## Plasmodium falciparum PF3D7_0909700, FHA domain protein, putative

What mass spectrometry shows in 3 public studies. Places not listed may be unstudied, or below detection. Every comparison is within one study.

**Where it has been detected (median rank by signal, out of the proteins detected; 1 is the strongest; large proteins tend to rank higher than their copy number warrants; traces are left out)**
- gametocytes  no. 1000 of 4300 (1 study)
- cultured cells (Plasmodium falciparum with Homo sapiens)  no. 1700 of 2500 (1 study)
- cultured cells  no. 2400 of 3800 (2 studies)

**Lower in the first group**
- GD1 knockout vs wild type, day 3 — Plasmodium falciparum gametocytes in cultured human red blood cells — 1.7-fold (n=5)
- GD1 knockout vs wild type, day 5 — Plasmodium falciparum gametocytes in cultured human red blood cells — 1.9-fold (n=5)